## C6SWC1, Double-stranded DNA-binding protein, Glycine max

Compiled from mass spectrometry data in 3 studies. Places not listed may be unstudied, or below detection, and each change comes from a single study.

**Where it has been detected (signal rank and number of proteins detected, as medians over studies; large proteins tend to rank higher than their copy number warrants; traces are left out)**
* alternative protein food | no. 1000 of 4300 (1 study)
* seed | no. 1300 of 3500 (1 study)
* leaf | no. 2000 of 7200 (1 study)